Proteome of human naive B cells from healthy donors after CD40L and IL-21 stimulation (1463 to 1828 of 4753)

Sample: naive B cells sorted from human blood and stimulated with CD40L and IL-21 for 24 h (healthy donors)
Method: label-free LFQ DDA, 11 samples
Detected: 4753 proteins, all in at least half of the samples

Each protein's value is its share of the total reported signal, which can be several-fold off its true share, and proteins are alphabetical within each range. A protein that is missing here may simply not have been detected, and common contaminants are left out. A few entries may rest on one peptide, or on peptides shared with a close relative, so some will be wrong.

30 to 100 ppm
gene name	accession	protein
ACAD9	Q9H845	Complex I assembly factor ACAD9, mitochondrial
ACBD3	Q9H3P7	Golgi resident protein GCP60
ACOT9	Q9Y305	Acyl-coenzyme A thioesterase 9, mitochondrial
ACSF3	Q4G176	Malonate--CoA ligase ACSF3, mitochondrial
ACSL4	O60488	Long-chain-fatty-acid--CoA ligase 4
ACSS1	Q9NUB1	Acetyl-coenzyme A synthetase 2-like, mitochondrial
ACTN1	P12814	Alpha-actinin-1
ADD3	Q9UEY8	Gamma-adducin
ADNP	Q9H2P0	Activity-dependent neuroprotector homeobox protein
ADSS	119	
AGK	Q53H12	Acylglycerol kinase, mitochondrial
ago.01	128	
AIMP2	Q13155	Aminoacyl tRNA synthase complex-interacting multifunctional protein 2
ALDH2	P05091	Aldehyde dehydrogenase, mitochondrial
ALDH5A1	P51649	Succinate-semialdehyde dehydrogenase, mitochondrial
AMPD3	Q01432	AMP deaminase 3
AP1G1	O43747	AP-1 complex subunit gamma-1
AP2B1	P63010	AP-2 complex subunit beta
AP3D1	O14617	AP-3 complex subunit delta-1
APOA1BP	262	
APOBEC3C	Q9NRW3	DNA dC->dU-editing enzyme APOBEC-3C
AQR	O60306	RNA helicase aquarius
ARF4	P18085	ADP-ribosylation factor 4
ARF5	P84085	ADP-ribosylation factor 5
ARHGAP15	Q53QZ3	Rho GTPase-activating protein 15
ARHGAP9	Q9BRR9	Rho GTPase-activating protein 9
ARID1A	O14497	AT-rich interactive domain-containing protein 1A
ARIH1	Q9Y4X5	E3 ubiquitin-protein ligase ARIH1
ASAH1	Q13510	Acid ceramidase
ASH2L	Q9UBL3	Set1/Ash2 histone methyltransferase complex subunit ASH2
ASNS	P08243	Asparagine synthetase [glutamine-hydrolyzing]
ATOX1	O00244	Copper transport protein ATOX1
ATP1B3	P54709	Sodium/potassium-transporting ATPase subunit beta-3
ATP5EP2	408	
ATP5I	411	
ATP5L	415	
ATP6V1E1	P36543	V-type proton ATPase subunit E 1
BAX	Q07812	Apoptosis regulator BAX
BCAS2	O75934	Pre-mRNA-splicing factor SPF27
BCAT2	O15382	Branched-chain-amino-acid aminotransferase, mitochondrial
BCCIP	Q9P287	BRCA2 and CDKN1A-interacting protein
BMS1	Q14692	Ribosome biogenesis protein BMS1 homolog
BOD1L1	Q8NFC6	Biorientation of chromosomes in cell division protein 1-like 1
BOP1	Q14137	Ribosome biogenesis protein BOP1
BRIX1	Q8TDN6	Ribosome biogenesis protein BRX1 homolog
BUD31	P41223	Protein BUD31 homolog
CA1	P00915	Carbonic anhydrase 1
CAB39	Q9Y376	Calcium-binding protein 39
CCDC124	Q96CT7	Coiled-coil domain-containing protein 124
CCDC47	Q96A33	PAT complex subunit CCDC47
CCDC58	742	
CCDC88B	A6NC98	Coiled-coil domain-containing protein 88B
CD79A	P11912	B-cell antigen receptor complex-associated protein alpha chain
CD97	817	
CEP135	Q66GS9	Centrosomal protein of 135 kDa
CHCHD2/CHCHD2P9	Q9Y6H1	Coiled-coil-helix-coiled-coil-helix domain-containing protein 2
CHMP1B	Q7LBR1	Charged multivesicular body protein 1b
CHTOP	Q9Y3Y2	Chromatin target of PRMT1 protein
CIAPIN1	Q6FI81	Anamorsin
CKAP5	Q14008	Cytoskeleton-associated protein 5
CMAS	Q8NFW8	N-acylneuraminate cytidylyltransferase
CNP	P09543	2',3'-cyclic-nucleotide 3'-phosphodiesterase
COMT	P21964	Catechol O-methyltransferase
COPS3	Q9UNS2	COP9 signalosome complex subunit 3
COPS6	Q7L5N1	COP9 signalosome complex subunit 6
COPZ1	P61923	Coatomer subunit zeta-1
COX6A1	P12074	Cytochrome c oxidase subunit 6A1, mitochondrial
CPSF2	Q9P2I0	Cleavage and polyadenylation specificity factor subunit 2
CREB1	P16220	Cyclic AMP-responsive element-binding protein 1
CSTF1	Q05048	Cleavage stimulation factor subunit 1
CSTF2T	Q9H0L4	Cleavage stimulation factor subunit 2 tau variant
CSTF3	Q12996	Cleavage stimulation factor subunit 3
CTNNBL1	Q8WYA6	Beta-catenin-like protein 1
CTPS1	P17812	CTP synthase 1
CTSD	P07339	Cathepsin D
CUTC	Q9NTM9	Copper homeostasis protein cutC homolog
CWF19L1	Q69YN2	CWF19-like protein 1
CXCR4	P61073	C-X-C chemokine receptor type 4
CYB5R1	Q9UHQ9	NADH-cytochrome b5 reductase 1
DAP3	P51398	Small ribosomal subunit protein mS29
DCAF13	Q9NV06	DDB1- and CUL4-associated factor 13
DCTN3	O75935	Dynactin subunit 3
DCTPP1	Q9H773	dCTP pyrophosphatase 1
DDI2	Q5TDH0	Protein DDI1 homolog 2
DDX47	Q9H0S4	Probable ATP-dependent RNA helicase DDX47
DDX58	1293	
DEF6	Q9H4E7	Differentially expressed in FDCP 6 homolog
DENR	O43583	Density-regulated protein
DFFA	O00273	DNA fragmentation factor subunit alpha
DGKA	P23743	Diacylglycerol kinase alpha
DIDO1	Q9BTC0	Death-inducer obliterator 1
DNAJB11	Q9UBS4	DnaJ homolog subfamily B member 11
DNTTIP2	Q5QJE6	Deoxynucleotidyltransferase terminal-interacting protein 2
DSTN	P60981	Destrin
DTYMK	P23919	Thymidylate kinase
EBNA1BP2	Q99848	Probable rRNA-processing protein EBP2
EEF1E1	O43324	Eukaryotic translation elongation factor 1 epsilon-1
EEFSEC	P57772	Selenocysteine-specific elongation factor
EHD3	Q9NZN3	EH domain-containing protein 3
EHD4	Q9H223	EH domain-containing protein 4
EIF2A	Q9BY44	Eukaryotic translation initiation factor 2A
ELF1	P32519	ETS-related transcription factor Elf-1
EMG1	Q92979	Ribosomal RNA small subunit methyltransferase NEP1
EML2	O95834	Echinoderm microtubule-associated protein-like 2
EML3	Q32P44	Echinoderm microtubule-associated protein-like 3
EPS15L1	Q9UBC2	Epidermal growth factor receptor substrate 15-like 1
ERAP1	Q9NZ08	Endoplasmic reticulum aminopeptidase 1
ERGIC1	Q969X5	Endoplasmic reticulum-Golgi intermediate compartment protein 1
EXOSC10	Q01780	Exosome complex component 10
FAM162A	Q96A26	Protein FAM162A
FGD2	Q7Z6J4	FYVE, RhoGEF and PH domain-containing protein 2
FIS1	Q9Y3D6	Mitochondrial fission 1 protein
FKBP2	P26885	Peptidyl-prolyl cis-trans isomerase FKBP2
FOXP1	Q9H334	Forkhead box protein P1
FXR1	P51114	RNA-binding protein FXR1
GABPA	Q06546	GA-binding protein alpha chain
GAK	O14976	Cyclin-G-associated kinase
GATAD2B	Q8WXI9	Transcriptional repressor p66-beta
GBP2	P32456	Guanylate-binding protein 2
GEMIN5	Q8TEQ6	Gem-associated protein 5
GMIP	Q9P107	GEM-interacting protein
GNAS	1983	
GNG2	P59768	Guanine nucleotide-binding protein G(I)/G(S)/G(O) subunit gamma-2
GNG7	O60262	Guanine nucleotide-binding protein G(I)/G(S)/G(O) subunit gamma-7
GORASP2	Q9H8Y8	Golgi reassembly-stacking protein 2
GPX4	P36969	Phospholipid hydroperoxide glutathione peroxidase GPX4
GRPEL1	Q9HAV7	GrpE protein homolog 1, mitochondrial
GSN	P06396	Gelsolin
GTF2B	Q00403	Transcription initiation factor IIB
HBA2	2139	
HDDC2	Q7Z4H3	5'-deoxynucleotidase HDDC2
HDGFRP2	2160	
HDHD2	Q9H0R4	Haloacid dehalogenase-like hydrolase domain-containing protein 2
HDLBP	Q00341	Vigilin
HEBP2	Q9Y5Z4	Heme-binding protein 2
HGS	O14964	Hepatocyte growth factor-regulated tyrosine kinase substrate
HIBCH	Q6NVY1	3-hydroxyisobutyryl-CoA hydrolase, mitochondrial
HINT2	Q9BX68	Adenosine 5'-monophosphoramidase HINT2
HLA-DOA	P06340	HLA class II histocompatibility antigen, DO alpha chain
HLA-F	P30511	HLA class I histocompatibility antigen, alpha chain F
HMCN1	Q96RW7	Hemicentin-1
HMGCL	P35914	Hydroxymethylglutaryl-CoA lyase, mitochondrial
HSD17B12	Q53GQ0	Very-long-chain 3-oxoacyl-CoA reductase
HSDL2	Q6YN16	Hydroxysteroid dehydrogenase-like protein 2
HTATSF1	O43719	17S U2 SnRNP complex component HTATSF1
IFI30	P13284	Gamma-interferon-inducible lysosomal thiol reductase
IGF2R	P11717	Cation-independent mannose-6-phosphate receptor
IK	Q13123	Protein Red
ILK	Q13418	Scaffold protein ILK
IQSEC1	Q6DN90	IQ motif and SEC7 domain-containing protein 1
ITGB3	P05106	Integrin beta-3
IVD	P26440	Isovaleryl-CoA dehydrogenase, mitochondrial
JUP	P14923	Junction plakoglobin
KCNAB2	Q13303	Voltage-gated potassium channel subunit beta-2
KIF2A	O00139	Kinesin-like protein KIF2A
KMO	O15229	Kynurenine 3-monooxygenase
KPNA4	O00629	Importin subunit alpha-3
KPNA6	O60684	Importin subunit alpha-7
KRAS	P01116	GTPase KRas
KYNU	Q16719	Kynureninase
LACTB	P83111	Serine beta-lactamase-like protein LACTB, mitochondrial
LAMTOR3	Q9UHA4	Ragulator complex protein LAMTOR3
LAMTOR5	O43504	Ragulator complex protein LAMTOR5
LANCL1	O43813	Glutathione S-transferase LANCL1
LGALS3	P17931	Galectin-3
LGALS9	O00182	Galectin-9
LIMS1	P48059	LIM and senescent cell antigen-like-containing domain protein 1
LMAN1	P49257	Protein ERGIC-53
LPCAT3	Q6P1A2	Lysophospholipid acyltransferase 5
LSM14A	Q8ND56	Protein LSM14 homolog A
LSM3	P62310	U6 snRNA-associated Sm-like protein LSm3
LYAR	Q9NX58	Cell growth-regulating nucleolar protein
LYPLAL1	Q5VWZ2	Lysophospholipase-like protein 1
MAP1S	Q66K74	Microtubule-associated protein 1S
MAP3K3	Q99759	Mitogen-activated protein kinase kinase kinase 3
MAP4K1	Q92918	Mitogen-activated protein kinase kinase kinase kinase 1
MARCKSL1	P49006	MARCKS-related protein
MCCC1	Q96RQ3	Methylcrotonoyl-CoA carboxylase subunit alpha, mitochondrial
MGEA5	2970	
MPO	P05164	Myeloperoxidase
MRPL12	P52815	Large ribosomal subunit protein bL12m
MRPS27	Q92552	Small ribosomal subunit protein mS27
MTSS1	O43312	Protein MTSS 1
MYCBP2	O75592	E3 ubiquitin-protein ligase MYCBP2
MYH14	Q7Z406	Myosin-14
NAE1	Q13564	NEDD8-activating enzyme E1 regulatory subunit
NANS	Q9NR45	N-acetylneuraminate-9-phosphate synthase
NCBP1	Q09161	Nuclear cap-binding protein subunit 1
NCOA5	Q9HCD5	Nuclear receptor coactivator 5
NDUFA10	O95299	NADH dehydrogenase [ubiquinone] 1 alpha subcomplex subunit 10, mitochondrial
NDUFA13	Q9P0J0	NADH dehydrogenase [ubiquinone] 1 alpha subcomplex subunit 13
NDUFA7	O95182	NADH dehydrogenase [ubiquinone] 1 alpha subcomplex subunit 7
NDUFAF2	Q8N183	NADH dehydrogenase [ubiquinone] 1 alpha subcomplex assembly factor 2
NDUFB10	O96000	NADH dehydrogenase [ubiquinone] 1 beta subcomplex subunit 10
NDUFB9	Q9Y6M9	NADH dehydrogenase [ubiquinone] 1 beta subcomplex subunit 9
NDUFS3	O75489	NADH dehydrogenase [ubiquinone] iron-sulfur protein 3, mitochondrial
NHP2	Q9NX24	H/ACA ribonucleoprotein complex subunit 2
NIFK	Q9BYG3	MKI67 FHA domain-interacting nucleolar phosphoprotein
NIT2	Q9NQR4	Omega-amidase NIT2
NOC2L	Q9Y3T9	Nucleolar complex protein 2 homolog
NOL11	Q9H8H0	Nucleolar protein 11
NOP10	Q9NPE3	H/ACA ribonucleoprotein complex subunit 3
NPLOC4	Q8TAT6	Nuclear protein localization protein 4 homolog
NRBP1	Q9UHY1	Nuclear receptor-binding protein
NSUN5	Q96P11	28S rRNA (cytosine-C(5))-methyltransferase
NT5C3A	Q9H0P0	Cytosolic 5'-nucleotidase 3A
NT5E	P21589	5'-nucleotidase
NUP107	P57740	Nuclear pore complex protein Nup107
NUP160	Q12769	Nuclear pore complex protein Nup160
NUP54	Q7Z3B4	Nucleoporin p54
NUP88	Q99567	Nuclear pore complex protein Nup88
NXF1	Q9UBU9	Nuclear RNA export factor 1
OGFR	Q9NZT2	Opioid growth factor receptor
OSBP	P22059	Oxysterol-binding protein 1
OSBPL8	Q9BZF1	Oxysterol-binding protein-related protein 8
PABPC4	Q13310	Polyadenylate-binding protein 4
PBDC1	Q9BVG4	Protein PBDC1
PDCD10	Q9BUL8	Programmed cell death protein 10
PELP1	Q8IZL8	Proline-, glutamic acid- and leucine-rich protein 1
PF4/PF4V1	P02776	Platelet factor 4
PFDN2	Q9UHV9	Prefoldin subunit 2
PFDN5	Q99471	Prefoldin subunit 5
PGAM5	Q96HS1	Serine/threonine-protein phosphatase PGAM5, mitochondrial
PGRMC2	O15173	Membrane-associated progesterone receptor component 2
PIK3CD	O00329	Phosphatidylinositol 4,5-bisphosphate 3-kinase catalytic subunit delta isoform
PIK3R1	P27986	Phosphatidylinositol 3-kinase regulatory subunit alpha
PIK3R4	Q99570	Phosphoinositide 3-kinase regulatory subunit 4
PITHD1	Q9GZP4	PITH domain-containing protein 1
PITPNA	Q00169	Phosphatidylinositol transfer protein alpha isoform
PKN1	Q16512	Serine/threonine-protein kinase N1
PLAA	Q9Y263	Phospholipase A-2-activating protein
PLVAP	Q9BX97	Plasmalemma vesicle-associated protein
PMPCB	O75439	Mitochondrial-processing peptidase subunit beta
POLR2C	P19387	DNA-directed RNA polymerase II subunit RPB3
POLR2E	P19388	DNA-directed RNA polymerases I, II, and III subunit RPABC1
POSTN	Q15063	Periostin
PPID	Q08752	Peptidyl-prolyl cis-trans isomerase D
PPIL3	Q9H2H8	Peptidyl-prolyl cis-trans isomerase-like 3
PPP1R2	P41236	Protein phosphatase inhibitor 2
PPP1R8	Q12972	Nuclear inhibitor of protein phosphatase 1
PPP3R1	P63098	Calcineurin subunit B type 1
PPP6C	O00743	Serine/threonine-protein phosphatase 6 catalytic subunit
PPWD1	Q96BP3	Peptidylprolyl isomerase domain and WD repeat-containing protein 1
PRAME	P78395	Melanoma antigen preferentially expressed in tumors
PRKD2	Q9BZL6	Serine/threonine-protein kinase D2
PRPF3	O43395	U4/U6 small nuclear ribonucleoprotein Prp3
PRPF31	Q8WWY3	U4/U6 small nuclear ribonucleoprotein Prp31
PRPF4B	4035	
PRPS2	P11908	Ribose-phosphate pyrophosphokinase 2
PSMD9	O00233	26S proteasome non-ATPase regulatory subunit 9
PSMF1	Q92530	Proteasome inhibitor PI31 subunit
PSMG1	O95456	Proteasome assembly chaperone 1
PURA	Q00577	Transcriptional activator protein Pur-alpha
RAB11FIP1	Q6WKZ4	Rab11 family-interacting protein 1
RAB18	Q9NP72	Ras-related protein Rab-18
RAB22A	Q9UL26	Ras-related protein Rab-22A
RAB3GAP1	Q15042	Rab3 GTPase-activating protein catalytic subunit
RABEP1	Q15276	Rab GTPase-binding effector protein 1
RABEP2	Q9H5N1	Rab GTPase-binding effector protein 2
RAP1GDS1	P52306	Rap1 GTPase-GDP dissociation stimulator 1
RBBP5	Q15291	Retinoblastoma-binding protein 5
RBM10	4264	
RBM15	Q96T37	RNA-binding protein 15
RBM17	Q96I25	Splicing factor 45
RBP4	P02753	Retinol-binding protein 4
REEP5	Q00765	Receptor expression-enhancing protein 5
RELA	Q04206	Transcription factor p65
RHOF	Q9HBH0	Rho-related GTP-binding protein RhoF
RNASEH2C	Q8TDP1	Ribonuclease H2 subunit C
RNF40	O75150	E3 ubiquitin-protein ligase BRE1B
RNPS1	Q15287	RNA-binding protein with serine-rich domain 1
RPS6KA1	Q15418	Ribosomal protein S6 kinase alpha-1
RRAS2	P62070	Ras-related protein R-Ras2
RRP8	O43159	Ribosomal RNA-processing protein 8
SCAF8	Q9UPN6	SR-related and CTD-associated factor 8
SCAMP2	O15127	Secretory carrier-associated membrane protein 2
SCRN1	Q12765	Secernin-1
SEC16A	O15027	Protein transport protein Sec16A
SEC23B	Q15437	Protein transport protein Sec23B
SEC61A1	P61619	Protein transport protein Sec61 subunit alpha isoform 1
SEC62	Q99442	Translocation protein SEC62
SEPHS1	P49903	Selenide, water dikinase 1
SEPHS2	Q99611	Selenide, water dikinase 2
SERPINB6	P35237	Serpin B6
SF3B4	Q15427	Splicing factor 3B subunit 4
SF3B6	Q9Y3B4	Splicing factor 3B subunit 6
SFXN1	Q9H9B4	Sideroflexin-1
SH3GLB2	Q9NR46	Endophilin-B2
SMARCC1	Q92922	SWI/SNF complex subunit SMARCC1
SNRPB2	P08579	U2 small nuclear ribonucleoprotein B''
SNRPC	P09234	U1 small nuclear ribonucleoprotein C
SNRPG/SNRPGP15	P62308	Small nuclear ribonucleoprotein G
SPCS3	P61009	Signal peptidase complex subunit 3
SRPR	4992	
SRPRB	Q9Y5M8	Signal recognition particle receptor subunit beta
SSR4	P51571	Translocon-associated protein subunit delta
STMN1	P16949	Stathmin
STOML2	Q9UJZ1	Stomatin-like protein 2, mitochondrial
STRN3	Q13033	Striatin-3
STT3A	P46977	Dolichyl-diphosphooligosaccharide--protein glycosyltransferase subunit STT3A
STXBP2	Q15833	Syntaxin-binding protein 2
STXBP3	O00186	Syntaxin-binding protein 3
SUMF2	Q8NBJ7	Inactive C-alpha-formylglycine-generating enzyme 2
SYMPK	Q92797	Symplekin
SYNE1	Q8NF91	Nesprin-1
SYNE3	Q6ZMZ3	Nesprin-3
SYPL1	Q16563	Synaptophysin-like protein 1
TAF4	O00268	Transcription initiation factor TFIID subunit 4
TAOK3	Q9H2K8	Serine/threonine-protein kinase TAO3
TBC1D1	Q86TI0	TBC1 domain family member 1
TBC1D5	Q92609	TBC1 domain family member 5
TERF2IP	Q9NYB0	Telomeric repeat-binding factor 2-interacting protein 1
TFRC	P02786	Transferrin receptor protein 1
TGFBI	Q15582	Transforming growth factor-beta-induced protein ig-h3
THBS1	P07996	Thrombospondin-1
THOC2	Q8NI27	THO complex subunit 2
THOP1	P52888	Thimet oligopeptidase
TIMM13	Q9Y5L4	Mitochondrial import inner membrane translocase subunit Tim13
TIMM8A	O60220	Mitochondrial import inner membrane translocase subunit Tim8 A
TIPRL	O75663	TIP41-like protein
TM9SF3	Q9HD45	Transmembrane 9 superfamily member 3
TMED2	Q15363	Transmembrane emp24 domain-containing protein 2
TMED7	Q9Y3B3	Transmembrane emp24 domain-containing protein 7
TMED9	Q9BVK6	Transmembrane emp24 domain-containing protein 9
TMX3	Q96JJ7	Protein disulfide-isomerase TMX3
TP53BP1	Q12888	TP53-binding protein 1
TP53RK	Q96S44	EKC/KEOPS complex subunit TP53RK
TRA2A	Q13595	Transformer-2 protein homolog alpha
TRIP12	Q14669	E3 ubiquitin-protein ligase TRIP12
TRMT11	Q7Z4G4	tRNA (guanine(10)-N(2))-methyltransferase TRMT11
TRNT1	Q96Q11	CCA tRNA nucleotidyltransferase 1, mitochondrial
TTLL12	Q14166	Tubulin--tyrosine ligase-like protein 12
TXLNA	P40222	Alpha-taxilin
TYMP	P19971	Thymidine phosphorylase
UBA3	Q8TBC4	NEDD8-activating enzyme E1 catalytic subunit
UBE2D2	P62837	Ubiquitin-conjugating enzyme E2 D2
UBE2M	P61081	NEDD8-conjugating enzyme Ubc12
UBE2Z	Q9H832	Ubiquitin-conjugating enzyme E2 Z
UBXN1	Q04323	UBX domain-containing protein 1
UCHL3	P15374	Ubiquitin carboxyl-terminal hydrolase isozyme L3
UCHL5	Q9Y5K5	Ubiquitin carboxyl-terminal hydrolase isozyme L5
UFC1	Q9Y3C8	Ubiquitin-fold modifier-conjugating enzyme 1
UQCRQ	O14949	Cytochrome b-c1 complex subunit 8
USMG5	5689	
USP10	Q14694	Ubiquitin carboxyl-terminal hydrolase 10
USP24	Q9UPU5	Ubiquitin carboxyl-terminal hydrolase 24
UTP14A	Q9BVJ6	U3 small nucleolar RNA-associated protein 14 homolog A
VRK1	Q99986	Serine/threonine-protein kinase VRK1
VTA1	Q9NP79	Vacuolar protein sorting-associated protein VTA1 homolog
WBP11	Q9Y2W2	WW domain-binding protein 11
WDFY1	Q8IWB7	WD repeat and FYVE domain-containing protein 1
WDR3	Q9UNX4	WD repeat-containing protein 3
WDR36	Q8NI36	WD repeat-containing protein 36
WDR44	Q5JSH3	WD repeat-containing protein 44
WDR61	5835	
XPO5	Q9HAV4	Exportin-5
XPO7	Q9UIA9	Exportin-7
YBX3	P16989	Y-box-binding protein 3
YLPM1	P49750	YLP motif-containing protein 1
YTHDF2	Q9Y5A9	YTH domain-containing family protein 2
ZC3H11A	O75152	Zinc finger CCCH domain-containing protein 11A
ZC3H15	Q8WU90	Zinc finger CCCH domain-containing protein 15
ZFP36L1	Q07352	mRNA decay activator protein ZFP36L1
ZFR	Q96KR1	Zinc finger RNA-binding protein
ZNF830	Q96NB3	Zinc finger protein 830
ZRANB2	O95218	Zinc finger Ran-binding domain-containing protein 2